## Yersinia pestis dsbA, Thiol:disulfide interchange protein DsbA [Q9XBV2]

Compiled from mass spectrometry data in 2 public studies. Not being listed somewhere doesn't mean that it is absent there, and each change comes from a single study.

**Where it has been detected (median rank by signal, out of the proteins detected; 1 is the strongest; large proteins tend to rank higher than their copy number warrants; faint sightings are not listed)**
- flea proventriculus (Yersinia pestis with Xenopsylla cheopis): rank 230 of 1300 (1 study)
- cultured cells: rank 1100 of 1600 (1 study)

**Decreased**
- Yersinia pestis KIM10+ grown in LB broth at 37 °C to mid-exponential phase; hdfR deletion vs wild type, grown at 37 °C: 1.6-fold (n=5)